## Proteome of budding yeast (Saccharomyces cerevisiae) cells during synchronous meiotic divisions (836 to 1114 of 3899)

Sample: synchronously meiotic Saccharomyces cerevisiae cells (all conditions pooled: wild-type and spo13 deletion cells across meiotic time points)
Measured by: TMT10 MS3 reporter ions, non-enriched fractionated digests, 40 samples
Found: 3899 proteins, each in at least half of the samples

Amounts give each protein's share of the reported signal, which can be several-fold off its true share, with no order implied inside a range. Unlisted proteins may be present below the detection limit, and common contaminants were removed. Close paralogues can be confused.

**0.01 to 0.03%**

| gene | accession | protein name |
| --- | --- | --- |
| ABF1 | P14164 | ARS-binding factor 1 |
| ACP1 | P32463 | Acyl carrier protein, mitochondrial |
| ADE8 | P04161 | Phosphoribosylglycinamide formyltransferase |
| AIM45 | Q12480 | Probable electron transfer flavoprotein subunit alpha, mitochondrial |
| ALO1 | P54783 | D-arabinono-1,4-lactone oxidase |
| ALT1 | P52893 | Alanine aminotransferase, mitochondrial |
| ALT2 | P52892 | Inactive alanine aminotransferase |
| APT1 | P49435 | Adenine phosphoribosyltransferase 1 |
| ARC15 | P40518 | Actin-related protein 2/3 complex subunit 5 |
| ARC40 | P38328 | Actin-related protein 2/3 complex subunit 1 |
| ARP4 | P80428 | Actin-related protein 4 |
| ARP9 | Q05123 | Actin-like protein ARP9 |
| ATG23 | Q06671 | Autophagy-related protein 23 |
| ATG7 | P38862 | Ubiquitin-like modifier-activating enzyme ATG7 |
| ATP11 | P32453 | Protein ATP11, mitochondrial |
| ATP14 | Q12349 | ATP synthase subunit H, mitochondrial |
| ATP15 | P21306 | ATP synthase subunit epsilon, mitochondrial |
| ATP18 | P81450 | ATP synthase subunit J, mitochondrial |
| BCH1 | Q05029 | Protein BCH1 |
| BEM2 | P39960 | GTPase-activating protein BEM2/IPL2 |
| BMH1 | P29311 | Protein BMH1 |
| BNA4 | P38169 | Kynurenine 3-monooxygenase |
| BPT1 | P14772 | Bile pigment transporter 1 |
| CAJ1 | P39101 | Protein CAJ1 |
| CAP1 | P28495 | F-actin-capping protein subunit alpha |
| CBC2 | Q08920 | Nuclear cap-binding protein subunit 2 |
| CBF1 | P17106 | Centromere-binding protein 1 |
| CBP6 | P07253 | Cytochrome B pre-mRNA-processing protein 6 |
| CCR4 | P31384 | CCR4-Not complex 3'-5'-exoribonuclease subunit Ccr4 |
| CCT6 | P39079 | T-complex protein 1 subunit zeta |
| CDC39 | P25655 | General negative regulator of transcription subunit 1 |
| CEM1 | P39525 | 3-oxoacyl-[acyl-carrier-protein] synthase homolog |
| CHS5 | Q12114 | Chitin biosynthesis protein CHS5 |
| CKI1 | P20485 | Choline kinase |
| CMC2 | Q3E7A4 | COX assembly mitochondrial protein 2 |
| CMK2 | P22517 | Calcium/calmodulin-dependent protein kinase II |
| COA6 | Q3E846 | Cytochrome c oxidase assembly factor 6 |
| COQ8 | P27697 | Atypical kinase COQ8, mitochondrial |
| COX9 | P07255 | Cytochrome c oxidase subunit 9, mitochondrial |
| CRR1 | Q05790 | Probable glycosidase CRR1 |
| CUE5 | Q08412 | Ubiquitin-binding protein CUE5 |
| CYB5 | P40312 | Cytochrome b5 |
| CYM1 | P32898 | Presequence protease, mitochondrial |
| DCP2 | P53550 | m7GpppN-mRNA hydrolase |
| DOA1 | P36037 | Protein DOA1 |
| DSD1 | P53095 | D-serine dehydratase |
| DYS1 | P38791 | Deoxyhypusine synthase |
| ECM14 | P38836 | Inactive metallocarboxypeptidase ECM14 |
| ECM29 | P38737 | Proteasome component ECM29 |
| ECM4 | P36156 | Glutathione S-transferase omega-like 2 |
| EMP24 | P32803 | Endosomal protein P24B |
| ERG2 | P32352 | C-8 sterol isomerase ERG2 |
| ERG26 | P53199 | Sterol-4-alpha-carboxylate 3-dehydrogenase ERG26, decarboxylating |
| ERG27 | Q12452 | 3-keto-steroid reductase ERG27 |
| ERG4 | P25340 | Delta(24(24(1)))-sterol reductase ERG4 |
| ERG9 | P29704 | Squalene synthase ERG9 |
| FAT1 | P38225 | Very long-chain fatty acid transport protein |
| FCY1 | Q12178 | Cytosine deaminase |
| FMP10 | P40098 | Uncharacterized mitochondrial membrane protein FMP10 |
| FMP40 | Q08968 | Protein adenylyltransferase SelO, mitochondrial |
| FPR2 | P32472 | Peptidyl-prolyl cis-trans isomerase FPR2 |
| FSF1 | Q12029 | Sideroflexin FSF1 |
| GAD1 | Q04792 | Glutamate decarboxylase |
| GAS5 | Q08193 | 1,3-beta-glucanosyltransferase GAS5 |
| GCD6 | P32501 | Translation initiation factor eIF2B subunit epsilon |
| GCD7 | P32502 | Translation initiation factor eIF2B subunit beta |
| GCN20 | P43535 | Protein GCN20 |
| GCS1 | P35197 | ADP-ribosylation factor GTPase-activating protein GCS1 |
| GGA1 | Q06336 | ADP-ribosylation factor-binding protein GGA1 |
| GGA2 | P38817 | ADP-ribosylation factor-binding protein GGA2 |
| GIS2 | P53849 | Zinc finger protein GIS2 |
| GLC7 | P32598 | Serine/threonine-protein phosphatase PP1-2 |
| GLG2 | P47011 | Glycogenin-2 |
| GLO3 | P38682 | ADP-ribosylation factor GTPase-activating protein GLO3 |
| GPA2 | P10823 | Guanine nucleotide-binding protein alpha-2 subunit |
| GPD2 | P41911 | Glycerol-3-phosphate dehydrogenase [NAD(+)] 2, mitochondrial |
| GRX3 | Q03835 | Monothiol glutaredoxin-3 |
| GRX4 | P32642 | Monothiol glutaredoxin-4 |
| HAM1 | P47119 | Inosine triphosphate pyrophosphatase |
| HDA2 | Q06629 | HDA1 complex subunit 2 |
| HIS5 | P07172 | Histidinol-phosphate aminotransferase |
| HIS7 | P33734 | Imidazole glycerol phosphate synthase hisHF |
| HOG1 | P32485 | Mitogen-activated protein kinase HOG1 |
| HPA2 | Q06592 | Histone acetyltransferase HPA2 |
| HPT1 | Q04178 | Hypoxanthine-guanine phosphoribosyltransferase |
| HRI1 | Q05905 | Protein HRI1 |
| HYM1 | P32464 | Protein HYM1 |
| IGO2 | Q9P305 | mRNA stability protein IGO2 |
| IMD4 | P50094 | Inosine-5'-monophosphate dehydrogenase 4 |
| IMG2 | P25642 | Large ribosomal subunit protein mL49 |
| IRR1 | P40541 | Cohesin subunit SCC3 |
| ISW1 | P38144 | ISWI chromatin-remodeling complex ATPase ISW1 |
| KES1 | P35844 | Oxysterol-binding protein homolog 4 |
| KIN1 | P13185 | Serine/threonine protein kinase KIN1 |
| KIN2 | P13186 | Serine/threonine-protein kinase KIN2 |
| KRE33 | P53914 | RNA cytidine acetyltransferase |
| LCB2 | P40970 | Serine palmitoyltransferase 2 |
| LDH1 | P38139 | Lipid droplet hydrolase 1 |
| LDS1 | P31379 | Outer spore wall protein LDS1 |
| LYS1 | P38998 | Saccharopine dehydrogenase [NAD(+), L-lysine-forming] |
| LYS21 | Q12122 | Homocitrate synthase, mitochondrial |
| MAM33 | P40513 | Mitochondrial acidic protein MAM33 |
| MCM3 | P24279 | DNA replication licensing factor MCM3 |
| MCM5 | P29496 | Minichromosome maintenance protein 5 |
| MDN1 | Q12019 | Midasin |
| MET22 | P32179 | 3'(2'),5'-bisphosphate nucleotidase |
| MGM1 | P32266 | Dynamin-like GTPase MGM1, mitochondrial |
| MGR1 | P25573 | Mitochondrial inner membrane i-AAA protease supercomplex subunit MGR1 |
| MKT1 | P40850 | Post-transcriptional regulator MKT1 |
| MLP1 | Q02455 | Protein MLP1 |
| MRP7 | P12687 | Large ribosomal subunit protein bL27m |
| MRPL13 | Q02204 | Large ribosomal subunit protein mL50 |
| MRPL17 | P36528 | Large ribosomal subunit protein mL46 |
| MRPL25 | P23369 | Large ribosomal subunit protein mL59 |
| MRPL3 | P36516 | Large ribosomal subunit protein mL44 |
| MRPL35 | Q06678 | Large ribosomal subunit protein mL38 |
| MRPS28 | P21771 | Small ribosomal subunit protein uS15m |
| MRPS35 | P53292 | Small ribosomal subunit protein mS45 |
| MRPS5 | P33759 | Small ribosomal subunit protein uS5m |
| MSD1 | P15179 | Aspartate--tRNA ligase, mitochondrial |
| MSH4 | P40965 | MutS protein homolog 4 |
| MXR1 | P40029 | Peptide methionine sulfoxide reductase |
| MYO5 | Q04439 | Myosin-5 |
| NAM7 | P30771 | ATP-dependent helicase NAM7 |
| NAS2 | P40555 | Probable 26S proteasome regulatory subunit p27 |
| NDE2 | Q07500 | External NADH-ubiquinone oxidoreductase 2, mitochondrial |
| NIC96 | P34077 | Nucleoporin NIC96 |
| NIT3 | P49954 | Omega-amidase NIT3 |
| NNR1 | P40165 | NAD(P)H-hydrate epimerase |
| NOP2 | P40991 | 25S rRNA (cytosine(2870)-C(5))-methyltransferase |
| NPL4 | P33755 | Nuclear protein localization protein 4 |
| NPL6 | P32832 | Chromatin structure-remodeling complex subunit RSC7 |
| NUC1 | P08466 | Mitochondrial nuclease |
| NUP116 | Q02630 | Nucleoporin NUP116/NSP116 |
| NUP159 | P40477 | Nucleoporin NUP159 |
| OM14 | P38325 | Mitochondrial outer membrane protein OM14 |
| OMS1 | Q06668 | Methyltransferase OMS1, mitochondrial |
| OSH2 | Q12451 | Oxysterol-binding protein homolog 2 |
| OXP1 | P28273 | 5-oxoprolinase |
| PBR1 | P53878 | Uncharacterized oxidoreductase YNL181W |
| PBY1 | P38254 | Probable tubulin--tyrosine ligase PBY1 |
| PCT1 | P13259 | Choline-phosphate cytidylyltransferase |
| PDR11 | P40550 | ATP-dependent permease PDR11 |
| PEP1 | P32319 | Vacuolar protein sorting/targeting protein VPS10 |
| PET123 | P17558 | Small ribosomal subunit protein mS26 |
| PEX14 | P53112 | Peroxisomal membrane protein PEX14 |
| PEX19 | Q07418 | Peroxisomal membrane protein import receptor PEX19 |
| PEX25 | Q02969 | Peroxisomal membrane protein PEX25 |
| PFK26 | P40433 | 6-phosphofructo-2-kinase 1 |
| PFY1 | P07274 | Profilin |
| PIN3 | Q06449 | [PSI+] inducibility protein 3 |
| PLB1 | P39105 | Lysophospholipase 1 |
| PMC1 | P38929 | Calcium-transporting ATPase 2 |
| PMT4 | P46971 | Dolichyl-phosphate-mannose--protein mannosyltransferase 4 |
| PNP1 | Q05788 | Purine nucleoside phosphorylase |
| POM152 | P39685 | Nucleoporin POM152 |
| PPT1 | P53043 | Serine/threonine-protein phosphatase T |
| PRC1 | P00729 | Carboxypeptidase Y |
| PRE2 | P30656 | Proteasome subunit beta type-5 |
| PRE4 | P30657 | Proteasome subunit beta type-7 |
| PRM15 | Q03262 | Phosphoribomutase |
| PRS1 | P32895 | Ribose-phosphate pyrophosphokinase 1 |
| PRS3 | P38689 | Ribose-phosphate pyrophosphokinase 3 |
| PRS5 | Q12265 | Ribose-phosphate pyrophosphokinase 5 |
| PST2 | Q12335 | Protoplast secreted protein 2 |
| PTC3 | P34221 | Protein phosphatase 2C homolog 3 |
| PYC2 | P32327 | Pyruvate carboxylase 2 |
| RAD50 | P12753 | DNA repair protein RAD50 |
| RAD51 | P25454 | DNA repair protein RAD51 |
| RAD7 | P06779 | DNA repair protein RAD7 |
| RAP1 | P11938 | DNA-binding protein RAP1 |
| RAS2 | P01120 | Ras-like protein 2 |
| RCF2 | P53721 | Respiratory supercomplex factor 2, mitochondrial |
| RDI1 | Q12434 | Rho GDP-dissociation inhibitor |
| RFC1 | P38630 | Replication factor C subunit 1 |
| RFC2 | P40348 | Replication factor C subunit 2 |
| RGI1 | P40043 | Respiratory growth induced protein 1 |
| RIB4 | P50861 | 6,7-dimethyl-8-ribityllumazine synthase |
| RIM1 | P32445 | Single-stranded DNA-binding protein RIM1, mitochondrial |
| RIM11 | P38615 | Serine/threonine-protein kinase RIM11/MSD1 |
| RML2 | P32611 | Large ribosomal subunit protein uL2m |
| RNY1 | Q02933 | Ribonuclease T2-like |
| RPB3 | P16370 | DNA-directed RNA polymerase II subunit RPB3 |
| RPC40 | P07703 | DNA-directed RNA polymerases I and III subunit RPAC1 |
| RPE1 | P46969 | Ribulose-phosphate 3-epimerase |
| RPL17A | P05740 | Large ribosomal subunit protein uL22A |
| RPL39 | P04650 | Large ribosomal subunit protein eL39 |
| RPS0B | P46654 | Small ribosomal subunit protein uS2B |
| RRT8 | Q08219 | Outer spore wall protein RRT8 |
| RSC6 | P25632 | Chromatin structure-remodeling complex protein RSC6 |
| RSM28 | Q03430 | Small ribosomal subunit protein mS46 |
| RSM7 | P47150 | Small ribosomal subunit protein uS7m |
| RVS167 | P39743 | Reduced viability upon starvation protein 167 |
| SAF1 | P38352 | SCF-associated factor 1 |
| SAM1 | P10659 | S-adenosylmethionine synthase 1 |
| SAM50 | P53969 | Sorting assembly machinery 50 kDa subunit |
| SBH1 | P52870 | Protein transport protein SBH1 |
| SCD6 | P45978 | Protein SCD6 |
| SCS2 | P40075 | Vesicle-associated membrane protein-associated protein SCS2 |
| SDH5 | Q08230 | Succinate dehydrogenase assembly factor 2, mitochondrial |
| SEC61 | P32915 | Protein transport protein SEC61 |
| SEC72 | P39742 | Translocation protein SEC72 |
| SEH1 | P53011 | Nucleoporin SEH1 |
| SIL1 | Q08199 | Nucleotide exchange factor SIL1 |
| SKI2 | P35207 | Antiviral helicase SKI2 |
| SKI8 | Q02793 | Antiviral protein SKI8 |
| SKN1 | P33336 | Beta-glucan synthesis-associated protein SKN1 |
| SLC1 | P33333 | 1-acyl-sn-glycerol-3-phosphate acyltransferase |
| SMK1 | P41808 | Sporulation-specific mitogen-activated protein kinase SMK1 |
| SNF1 | P06782 | Carbon catabolite-derepressing protein kinase |
| SNZ1 | Q03148 | Pyridoxal 5'-phosphate synthase subunit SNZ1 |
| SOL3 | P38858 | 6-phosphogluconolactonase 3 |
| SPN1 | Q06505 | Transcription factor SPN1 |
| SPO14 | P36126 | Phospholipase D1 |
| SPO19 | Q03029 | Sporulation-specific protein 19 |
| SPR1 | P32603 | Sporulation-specific glucan 1,3-beta-glucosidase |
| SPS19 | P32573 | Peroxisomal 2,4-dienoyl-CoA reductase SPS19 [(3E)-enoyl-CoA-producing] |
| SPS4 | P09937 | Sporulation-specific protein 4 |
| SRO7 | Q12038 | Lethal(2) giant larvae protein homolog SRO7 |
| SRP68 | P38687 | Signal recognition particle subunit SRP68 |
| SSP120 | P39931 | Protein SSP120 |
| STH1 | P32597 | Nuclear protein STH1/NPS1 |
| STT3 | P39007 | Dolichyl-diphosphooligosaccharide--protein glycosyltransferase subunit STT3 |
| SUB1 | P54000 | RNA polymerase II transcriptional coactivator SUB1 |
| SUI1 | P32911 | Eukaryotic translation initiation factor eIF-1 |
| SYO1 | Q07395 | Synchronized import protein 1 |
| SYP1 | P25623 | Suppressor of yeast profilin deletion |
| TCB3 | Q03640 | Tricalbin-3 |
| TES1 | P41903 | Peroxisomal acyl-coenzyme A thioester hydrolase 1 |
| TFG1 | P41895 | Transcription initiation factor IIF subunit alpha |
| THR1 | P17423 | Homoserine kinase |
| TIM13 | P53299 | Mitochondrial import inner membrane translocase subunit TIM13 |
| TIM23 | P32897 | Mitochondrial import inner membrane translocase subunit TIM23 |
| TIM8 | P57744 | Mitochondrial import inner membrane translocase subunit TIM8 |
| TIM9 | O74700 | Mitochondrial import inner membrane translocase subunit TIM9 |
| TMA108 | P40462 | Protein TMA108 |
| TMA20 | P89886 | Translation machinery-associated protein 20 |
| TMA7 | Q3E764 | Translation machinery-associated protein 7 |
| TOM1 | Q03280 | E3 ubiquitin-protein ligase TOM1 |
| TPK1 | P06244 | cAMP-dependent protein kinase type 1 |
| TPK2 | P06245 | cAMP-dependent protein kinase type 2 |
| TRP2 | P00899 | Anthranilate synthase component 1 |
| TRX3 | P25372 | Thioredoxin-3, mitochondrial |
| TSC13 | Q99190 | Very-long-chain enoyl-CoA reductase |
| TUB3 | P09734 | Tubulin alpha-3 chain |
| UBA2 | P52488 | Ubiquitin-activating enzyme E1-like |
| UBC1 | P21734 | Ubiquitin-conjugating enzyme E2 1 |
| UBC13 | P52490 | Ubiquitin-conjugating enzyme E2 13 |
| UBC9 | P50623 | SUMO-conjugating enzyme UBC9 |
| UBP3 | Q01477 | Ubiquitin carboxyl-terminal hydrolase 3 |
| UBX4 | P54730 | UBX domain-containing protein 4 |
| UBX5 | Q06682 | UBX domain-containing protein 5 |
| URA4 | P20051 | Dihydroorotase |
| VIP1 | Q06685 | Inositol hexakisphosphate and diphosphoinositol-pentakisphosphate kinase |
| VMA5 | P31412 | V-type proton ATPase subunit C |
| VMA8 | P32610 | V-type proton ATPase subunit D |
| VPS13 | Q07878 | Intermembrane lipid transfer protein VPS13 |
| VPS21 | P36017 | Vacuolar protein sorting-associated protein 21 |
| VPS30 | Q02948 | Vacuolar protein sorting-associated protein 30 |
| VPS4 | P52917 | Vacuolar protein sorting-associated protein 4 |
| WBP1 | P33767 | Dolichyl-diphosphooligosaccharide--protein glycosyltransferase subunit WBP1 |
| YBL036C | P38197 | Pyridoxal phosphate homeostasis protein |
| YBT1 | P32386 | ATP-dependent bile acid permease |
| YDL086W | Q07505 | Putative carboxymethylenebutenolidase |
| YDL124W | Q07551 | NADPH-dependent alpha-keto amide reductase |
| YEH1 | Q07804 | Sterol esterase 1 |
| YET3 | Q07451 | Endoplasmic reticulum transmembrane protein 3 |
| YHR138C | P38841 | Uncharacterized protein YHR138C |
| YIL108W | P40483 | Putative zinc metalloproteinase YIL108W |
| YJL055W | P47044 | LOG family protein YJL055W |
| YLH47 | Q06493 | LETM1 domain-containing protein YLH47, mitochondrial |
| YML131W | Q03102 | Uncharacterized membrane protein YML131W |
| YML6 | P51998 | Large ribosomal subunit protein uL4m |
| YNL208W | P40159 | Uncharacterized protein YNL208W |
| YNR021W | P53723 | UPF0674 endoplasmic reticulum membrane protein YNR021W |
| YNR034W-A | Q3E841 | Uncharacterized protein YNR034W-A |
| YOR289W | Q12012 | Uncharacterized protein YOR289W |
| YPK1 | P12688 | Serine/threonine-protein kinase YPK1 |
| YPT32 | P51996 | GTP-binding protein YPT32/YPT11 |